# Proteins co-purifying with HA-tagged FBW2 in ago1-27 mutant Arabidopsis thaliana seedlings

FBW2 is an F-box protein that acts as the substrate adaptor of an SCF ubiquitin ligase and targets ARGONAUTE1 (AGO1), the main miRNA-binding protein in plants, for degradation. ago1-27 is a partial loss-of-function point mutant of AGO1 whose altered protein is a preferred FBW2 target. HA-tagged FBW2 overexpressed in this background was immunoprecipitated with anti-HA beads after light formaldehyde crosslinking of seedling extracts. Untagged wild-type Col-0 seedlings went through the same procedure as the control.

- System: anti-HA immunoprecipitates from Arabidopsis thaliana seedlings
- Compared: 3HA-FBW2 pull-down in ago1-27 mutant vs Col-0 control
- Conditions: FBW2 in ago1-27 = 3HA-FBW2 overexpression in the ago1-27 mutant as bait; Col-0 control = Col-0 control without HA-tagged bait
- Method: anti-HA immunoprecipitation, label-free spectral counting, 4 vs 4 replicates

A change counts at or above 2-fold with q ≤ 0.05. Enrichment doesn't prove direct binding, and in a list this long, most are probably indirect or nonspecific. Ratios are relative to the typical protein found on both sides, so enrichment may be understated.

Of 1402 proteins tested, 191 were enriched.

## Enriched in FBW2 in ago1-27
AIM1 (Peroxisomal fatty acid beta-oxidation multifunctional protein AIM1): 44x, 4/4 agree, q=0.0004; RPN1A/RPN1B (26S proteasome non-ATPase regulatory subunit 2 homolog A): 42x, 4/4 agree, q=0.0001; PED1 (3-ketoacyl-CoA thiolase 2, peroxisomal): 26x, 4/4 agree, q=0.002; PAC1/PAC2 (Proteasome subunit alpha type-4-A): 26x, 4/4 agree, q=0.0004; BIG (Auxin transport protein BIG): 24x, 4/4 agree, q=0.002; RPT6A/RPT6B (26S proteasome regulatory subunit 8 homolog A): 22x, 4/4 agree, q=0.0005; HSP90-3 (Heat shock protein 90-3): 20x, 4/4 agree, q=0.03; RPT1A (26S proteasome regulatory subunit 7 homolog A): 19x, 4/4 agree, q=0.001; ACLB-1/ACLB-2 (ATP-citrate synthase beta chain protein 1): 19x, 4/4 agree, q=0.002; HSP90-1 (Heat shock protein 90-1): 18x, 4/4 agree, q=0.0004; EMB1144 (Chorismate synthase, chloroplastic): 17x, 4/4 agree, q=0.001; At3g56460 (GroES-like zinc-binding alcohol de...): 16x, 4/4 agree, q=0.02; PBF1 (Proteasome subunit beta type-1): 15x, 4/4 agree, q=0.002; RPN5A/RPN5B (26S proteasome non-ATPase regulatory subunit 12 homolog A): 14x, 4/4 agree, q=0.001; PBE1 (Proteasome subunit beta type-5-A): 13x, 4/4 agree, q=0.003; RPL35A (Large ribosomal subunit protein uL29z): 13x, 4/4 agree, q=0.001; IBR3 (Probable acyl-CoA dehydrogenase IBR3): 12x, 4/4 agree, q=0.002; RPL7C (Large ribosomal subunit protein uL30x): 11x, 4/4 agree, q=0.003; RPP0B/RPP0C (Large ribosomal subunit protein uL10y): 11x, 4/4 agree, q=0.03; CIP1 (COP1-interactive protein 1): 11x, 4/4 agree, q=0.001.
RPS7B (Small ribosomal subunit protein eS7y): 11x, 4/4 agree, q=0.008; PAA1 (Proteasome subunit alpha type-6-A): 11x, 4/4 agree, q=0.002; ATJ2 (Chaperone protein dnaJ 2): 9.6x, 4/4 agree, q=0.02; EIF4G (Eukaryotic translation initiation factor 4G): 9x, 4/4 agree, q=0.005; At1g69250 (Nuclear transport factor 2 (NTF2) ...): 8.9x, 4/4 agree, q=0.01; KAS1 (3-oxoacyl-[acyl-carrier-protein] synthase I, chloroplastic): 8.8x, 4/4 agree, q=0.007; RPN11 (26S proteasome non-ATPase regulatory subunit 14 homolog): 8.6x, 4/4 agree, q=0.009; At2g40290 (Eukaryotic translation initiation factor 2 subunit alpha homolog): 8.4x, 4/4 agree, q=0.008; RPT3 (26S proteasome regulatory subunit 6B homolog): 8.4x, 4/4 agree, q=0.001; AT1G49670.2 (ARP protein (REF), Symbols: NQR): 8.3x, 4/4 agree, q=0.005; RPS27A/RPS27B (Small ribosomal subunit protein eS27z): 8.3x, 4/4 agree, q=0.02; LACS6 (Long chain acyl-CoA synthetase 6, peroxisomal): 8.1x, 4/4 agree, q=0.009; XI-K (Myosin-17): 8x, 4/4 agree, q=0.03; At5g61970 (signal recognition particle-relate...): 7.9x, 4/4 agree, q=0.009; AT3G45030.1-AT5G62300.1 (Ribosomal protein S10p...): 7.8x, 4/4 agree, q=0.02; ATJ3 (Chaperone protein dnaJ 3): 7.8x, 4/4 agree, q=0.03; RPL14B (Large ribosomal subunit protein eL14y): 7.5x, 4/4 agree, q=0.009; SR34A (Serine/arginine-rich splicing factor SR34A): 7.5x, 4/4 agree, q=0.01; RPS19A (Small ribosomal subunit protein eS19z): 7.4x, 4/4 agree, q=0.03; RPN10 (26S proteasome non-ATPase regulatory subunit 4 homolog): 7.3x, 4/4 agree, q=0.009.
PAB2 (Polyadenylate-binding protein 2): 7x, 4/4 agree, q=0.008; RPL32A (Large ribosomal subunit protein eL32z): 7x, 4/4 agree, q=0.04; AT1G07770.1-AT5G59850.1 (ribosomal protein S15A...): 6.9x, 4/4 agree, q=0.04; CCT7 (T-complex protein 1 subunit eta): 6.8x, 4/4 agree, q=0.005; RPS7C (Small ribosomal subunit protein eS7x): 6.7x, 4/4 agree, q=0.03; NRPB2 (DNA-directed RNA polymerase II subunit 2): 6.4x, 4/4 agree, q=0.009; RPL11A (Large ribosomal subunit protein uL5z): 6.4x, 4/4 agree, q=0.01; CCT8 (T-complex protein 1 subunit theta): 6x, 4/4 agree, q=0.009; RPL17A/RPL17B (Large ribosomal subunit protein uL22z): 5.9x, 4/4 agree, q=0.03; HSP70-15/HSP70-14 (Heat shock 70 kDa protein 15): 5.9x, 4/4 agree, q=0.02; HSP70-4 (Heat shock 70 kDa protein 4): 5.8x, 4/4 agree, q=0.007; At3g01570 (Oleosin 5): 5.7x, 4/4 agree, q=0.001; At1g30230/At2g18110 (Elongation factor 1-delta 1): 5.7x, 4/4 agree, q=0.03; RPP1A/RPP1C (Large ribosomal subunit protein P1w): 5.7x, 4/4 agree, q=0.04; MDAR1 (Monodehydroascorbate reductase 1, peroxisomal): 5.7x, 4/4 agree, q=0.03; HSP70-2 (Heat shock 70 kDa protein 2): 5.6x, 4/4 agree, q=0.008; CML13 (Probable calcium-binding protein CML13): 5.2x, 4/4 agree, q=0.04; FMT (Clustered mitochondria protein): 5.2x, 4/4 agree, q=0.03; BIP1/BIP2 (Heat shock 70 kDa protein BIP1): 5.2x, 4/4 agree, q=0.01; CCT4 (T-complex protein 1 subunit delta): 5.2x, 4/4 agree, q=0.03.
RPS10B (Small ribosomal subunit protein eS10y): 5.2x, 4/4 agree, q=0.04; CPN60A1 (Chaperonin 60 subunit alpha 1, chloroplastic): 5.1x, 4/4 agree, q=0.004; VTE3 (2-methyl-6-phytyl-1,4-hydroquinone methyltransferase, chloroplastic): 5.1x, 4/4 agree, q=0.02; P5CSA/P5CSB (Delta-1-pyrroline-5-carboxylate synthase A): 4.9x, 4/4 agree, q=0.05; TSN1/TSN2 (Ribonuclease TUDOR 1): 4.8x, 4/4 agree, q=0.05; CBF5 (H/ACA ribonucleoprotein complex subunit 4): 4.8x, 4/4 agree, q=0.04; CYP19-1 (Peptidyl-prolyl cis-trans isomerase CYP19-1): 4.8x, 4/4 agree, q=0.04; RPS17A/RPS17B/RPS17C/… (Small ribosomal subunit protein eS17z): 4.5x, 4/4 agree, q=0.03; RPS27D (Small ribosomal subunit protein eS27w): 4.5x, 4/4 agree, q=0.04; rps3 (Small ribosomal subunit protein uS3c): 4.5x, 4/4 agree, q=0.03; CCT1 (T-complex protein 1 subunit alpha): 4.3x, 4/4 agree, q=0.03; At5g19510 (Elongation factor 1-beta 2): 4x, 4/4 agree, q=0.04; CDC48A/CDC48D/CDC48E (Cell division control protein 48 homolog A): 3.7x, 4/4 agree, q=0.0007; RACK1A (Small ribosomal subunit protein RACK1z): 3.5x, 4/4 agree, q=0.007; RPL13AA/RPL13AC (Large ribosomal subunit protein uL13z): 3.5x, 4/4 agree, q=0.02; PBA1 (Proteasome subunit beta type-6): 3.3x, 4/4 agree, q=0.01; CRA1 (12S seed storage protein CRA1): 3.2x, 4/4 agree, q=0.006; RPL7AA/RPL7AB (Large ribosomal subunit protein eL8z): 3.2x, 4/4 agree, q=0.02; HSP70-1 (Heat shock 70 kDa protein 1): 3.2x, 4/4 agree, q=0.04; RPS4A/RPS4B/RPS4D (Small ribosomal subunit protein eS4z): 3.1x, 4/4 agree, q=0.006.
CPN60B1/CPN60B2 (Chaperonin 60 subunit beta 1, chloroplastic): 3x, 4/4 agree, q=0.008; NBR1 (Protein NBR1 homolog): 3x, 4/4 agree, q=0.002; DRP1C (Phragmoplastin DRP1C): 3x, 4/4 agree, q=0.01; RPL23AA/RPL23AB (Large ribosomal subunit protein uL23z): 2.9x, 4/4 agree, q=0.03; RPS9B (Small ribosomal subunit protein uS4z): 2.8x, 4/4 agree, q=0.01; RPS8A (Small ribosomal subunit protein eS8z): 2.7x, 4/4 agree, q=0.008; GGAT1 (Glutamate--glyoxylate aminotransferase 1): 2.5x, 4/4 agree, q=0.02; RPL26A (Large ribosomal subunit protein uL24z): 2.3x, 4/4 agree, q=0.03.

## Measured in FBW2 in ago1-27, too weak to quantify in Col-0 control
RUB1/RUB2 (Ubiquitin-NEDD8-like protein RUB1): 4/4 replicates; CUL1 (Cullin-1): 4/4 replicates; FBW2 (F-box protein FBW2): 4/4 replicates; MFP2 (Peroxisomal fatty acid beta-oxidation multifunctional protein MFP2): 4/4 replicates; AGO1 (Protein argonaute 1): 4/4 replicates; At1g02150 (Pentatricopeptide repeat-containing protein At1g02150): 4/4 replicates; At3g12800 (Peroxisomal 2,4-dienoyl-CoA reductase [(3E)-enoyl-CoA-producing]): 4/4 replicates; PA200 (Proteasome activator subunit 4): 4/4 replicates; RPT5A (26S proteasome regulatory subunit 6A homolog A): 4/4 replicates; PAA2 (Proteasome subunit alpha type-6-B): 4/4 replicates; SKP1A (SKP1-like protein 1A): 4/4 replicates; PAG1 (Proteasome subunit alpha type-3): 4/4 replicates; RBX1A (RING-box protein 1a): 4/4 replicates; LON2 (Lon protease homolog 2, peroxisomal): 4/4 replicates; RPN2A (26S proteasome non-ATPase regulatory subunit 1 homolog A): 4/4 replicates; SKP1B (SKP1-like protein 1B): 4/4 replicates; XI-2 (Myosin-6): 4/4 replicates; PAF1 (Proteasome subunit alpha type-1-A): 4/4 replicates; PAE1 (Proteasome subunit alpha type-5-A): 4/4 replicates; At1g16790 (ribosomal protein-related): 4/4 replicates; RPL15B (Large ribosomal subunit protein eL15y): 3/4 replicates; RPN12A (26S proteasome non-ATPase regulatory subunit 8 homolog A): 4/4 replicates; RPN3A (26S proteasome non-ATPase regulatory subunit 3 homolog A): 4/4 replicates; PAB1 (Proteasome subunit alpha type-2-A): 4/4 replicates; SGT1B (Protein SGT1 homolog B): 4/4 replicates; ACX1 (Peroxisomal acyl-coenzyme A oxidase 1): 4/4 replicates; RPS13A (Small ribosomal subunit protein uS15z): 4/4 replicates.
UPL2 (E3 ubiquitin-protein ligase UPL2): 4/4 replicates; RPN7 (26S proteasome non-ATPase regulatory subunit 6 homolog): 4/4 replicates; XI-1 (Myosin-5): 4/4 replicates; AT1G57660.1-AT1G57860.1 (Translation protein SH...): 3/4 replicates; CSN4 (COP9 signalosome complex subunit 4): 4/4 replicates; PBG1 (Proteasome subunit beta type-4): 4/4 replicates; RPN6 (26S proteasome non-ATPase regulatory subunit 11 homolog): 4/4 replicates; RPS3B (Small ribosomal subunit protein uS3y): 4/4 replicates; At1g62020 (Coatomer subunit alpha-1): 4/4 replicates; PBB1 (Proteasome subunit beta type-7-A): 4/4 replicates; At4g02480 (AAA-type ATPase family protein): 4/4 replicates; CCT2 (T-complex protein 1 subunit beta): 4/4 replicates; BRR2A (DExH-box ATP-dependent RNA helicase DExH12): 4/4 replicates; CSN5A (COP9 signalosome complex subunit 5a): 4/4 replicates; At3g62010 (unknown protein): 4/4 replicates; RPL35AB/RPL35AD (Large ribosomal subunit protein eL33z): 4/4 replicates; PRP8A (Pre-mRNA-processing-splicing factor 8A): 4/4 replicates; CLO (110 kDa U5 small nuclear ribonucleoprotein component CLO): 4/4 replicates; NAA15 (N-terminal acetyltransferase A complex auxiliary subunit NAA15): 4/4 replicates; UPL3 (E3 ubiquitin-protein ligase UPL3): 4/4 replicates; PBD2 (Proteasome subunit beta type-2-B): 4/4 replicates; PBE2 (Proteasome subunit beta type-5-B): 4/4 replicates; CAMTA5 (Calmodulin-binding transcription activator 5): 4/4 replicates; AT2G43460.1-AT3G59540.1 (Ribosomal L38e protein...): 4/4 replicates; PBC1/PBC2 (Proteasome subunit beta type-3-A): 4/4 replicates; RPN9B (26S proteasome non-ATPase regulatory subunit 13 homolog B): 4/4 replicates; ABCE2 (ABC transporter E family member 2): 4/4 replicates.
PGD2 (6-phosphogluconate dehydrogenase, decarboxylating 2): 4/4 replicates; At4g31480/At4g31490 (Coatomer subunit beta-1): 4/4 replicates; At1g80270 (Pentatricopeptide repeat-containing protein At1g80270, mitochondrial): 4/4 replicates; CHLD (Magnesium-chelatase subunit ChlD, chloroplastic): 4/4 replicates; CCT3 (T-complex protein 1 subunit gamma): 4/4 replicates; CCT5 (T-complex protein 1 subunit epsilon): 4/4 replicates; CYP73A5 (Trans-cinnamate 4-monooxygenase): 4/4 replicates; HAG3 (Elongator complex protein 3): 4/4 replicates; At3g62530 (ARM repeat superfamily protein): 4/4 replicates; PSBQ1 (Oxygen-evolving enhancer protein 3-1, chloroplastic): 4/4 replicates; ELP1 (Elongator complex protein 1): 4/4 replicates; RPS10A (Small ribosomal subunit protein eS10z): 4/4 replicates; GSTF6 (Glutathione S-transferase F6): 4/4 replicates; CSN1 (COP9 signalosome complex subunit 1): 4/4 replicates; CSN7 (COP9 signalosome complex subunit 7): 4/4 replicates; PAD2 (Proteasome subunit alpha type-7-B): 4/4 replicates; CAMTA6 (Calmodulin-binding transcription activator 6): 4/4 replicates; P67 (Pentatricopeptide repeat-containing protein At4g16390, chloroplastic): 4/4 replicates; UBP12 (Ubiquitin C-terminal hydrolase 12): 4/4 replicates; CPN60 (Chaperonin CPN60, mitochondrial): 4/4 replicates; XI-H (Myosin-14): 4/4 replicates; BGLU44 (Beta-glucosidase 44): 4/4 replicates; ASK20 (SKP1-like protein 20): 4/4 replicates; PER22 (Peroxidase 22): 4/4 replicates; At3g15590 (Pentatricopeptide repeat-containing protein At3g15590, mitochondrial): 4/4 replicates; ACX2 (Acyl-coenzyme A oxidase 2, peroxisomal): 4/4 replicates; RPS7A (Small ribosomal subunit protein eS7z): 4/4 replicates.
RPT6B (26S proteasome regulatory subunit 8 homolog B): 4/4 replicates; CCT6A/CCT6B (T-complex protein 1 subunit zeta 1): 4/4 replicates; GSTF2 (Glutathione S-transferase F2): 4/4 replicates; ALPHA-ADR/ALPHAC-AD (AP-2 complex subunit alpha-1): 4/4 replicates; PEX14 (Peroxisomal membrane protein PEX14): 4/4 replicates; XI-I (Myosin-15): 4/4 replicates; CSN2 (COP9 signalosome complex subunit 2): 4/4 replicates; ASK21 (SKP1-like protein 21): 4/4 replicates; RPS19C (Small ribosomal subunit protein eS19x): 4/4 replicates; RPN3B (26S proteasome non-ATPase regulatory subunit 3 homolog B): 4/4 replicates; PAD1 (Proteasome subunit alpha type-7-A): 4/4 replicates; LOX2 (Lipoxygenase 2, chloroplastic): 4/4 replicates; GLN1-1 (Glutamine synthetase cytosolic isozyme 1-1): 4/4 replicates; RPL7AB (Large ribosomal subunit protein eL8y): 4/4 replicates; CSN3 (COP9 signalosome complex subunit 3): 4/4 replicates; RPL37AC (Large ribosomal subunit protein eL43y): 4/4 replicates; At1g67680 (SRP72 RNA-binding domain): 4/4 replicates; DDI1 (Protein DNA-DAMAGE INDUCIBLE 1): 4/4 replicates; At4g28480 (DNAJ heat shock family protein): 4/4 replicates; At3g25150 (Nuclear transport factor 2 (NTF2) ...): 4/4 replicates; MBR2 (E3 ubiquitin-protein ligase MBR2): 4/4 replicates; At4g02340 (alpha/beta-Hydrolases superfamily ...): 4/4 replicates.

AGO1 is recovered only with the bait, as expected for an FBW2 substrate in this mutant background. CUL1, SKP1A, RBX1A and the NEDD8-like RUB1, which modifies cullins, mark an assembled SCF ligase, and numerous 26S proteasome subunits and HSP90 chaperones also co-purify. Peroxisomal beta-oxidation enzymes and ribosomal proteins are enriched too and may partly reflect abundant seedling proteins caught by crosslinking. The four replicates per condition are affinity-purification repeats of only two independent biological replicates, so the evidence is weaker than the count suggests.